Plasmodium berghei PBANKA_1022000 40S ribosomal protein S25, putative

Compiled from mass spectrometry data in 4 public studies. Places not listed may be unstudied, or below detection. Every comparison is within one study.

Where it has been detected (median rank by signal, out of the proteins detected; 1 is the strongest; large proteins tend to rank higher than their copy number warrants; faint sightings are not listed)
• zygotes | no. 310 of 1200 (1 study)
• schizonts | no. 630 of 1800 (1 study)
• salivary gland (Anopheles gambiae with Plasmodium berghei) | no. 1600 of 3000 (1 study)

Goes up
• Plasmodium berghei infection vs uninfected, in salivary glands of adult female Anopheles gambiae mosquitoes: quantified only in P. berghei infected (n=3)

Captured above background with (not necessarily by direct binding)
• mCherry-PP1c pull-down vs wild-type control pull-down, in anti-RFP pull-downs from Plasmodium berghei ANKA schizonts: 2.2× (n=5)